# Rasl12 – Ras-like protein family member 12, Mus musculus

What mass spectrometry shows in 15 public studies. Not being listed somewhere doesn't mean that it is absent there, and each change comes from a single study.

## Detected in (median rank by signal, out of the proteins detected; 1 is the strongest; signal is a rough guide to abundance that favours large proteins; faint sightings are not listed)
  thoracic aorta	#1700 of 7900 (1 study)
  aortic root	#1500 of 2400 (1 study)
  kidney glomerulus	#3100 of 8800 (1 study)
  glomerulus	#2900 of 6300 (1 study)
  subcutaneous adipose tissue	#3800 of 8700 (1 study)
  heart	#2900 of 4900 (1 study)
  visceral adipose tissue	#4000 of 8700 (1 study)
  glomeruli	#4300 of 9700 (1 study)
  brown adipose tissue	#4200 of 7000 (2 studies)
  testis	#5300 of 9600 (2 studies, 5100 to 5400)
  lung	#5300 of 8800 (4 studies, 3900 to 6500)

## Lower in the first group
  DSS colitis day 10 vs healthy — decellularized extracellular matrix of colon from mice — 2.5× (n=5)

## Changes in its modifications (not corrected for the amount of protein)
  S16 phosphorylation (Q08AT1): chronic insulin vs untreated, both insulin-stimulated — mouse 3T3-L1 adipocytes differentiated in culture — 6.2× lower (n=4)
  S16 phosphorylation (Q08AT1): dexamethasone vs untreated, both insulin-stimulated — mouse 3T3-L1 adipocytes differentiated in culture — 3.3× lower (n=4)
  S16 phosphorylation (Q08AT1): antimycin A vs untreated, both insulin-stimulated — mouse 3T3-L1 adipocytes differentiated in culture — 1.8× lower (n=4)
  S16 phosphorylation (Q08AT1): dexamethasone vs untreated, both unstimulated — mouse 3T3-L1 adipocytes differentiated in culture — 2.3× lower (n=4)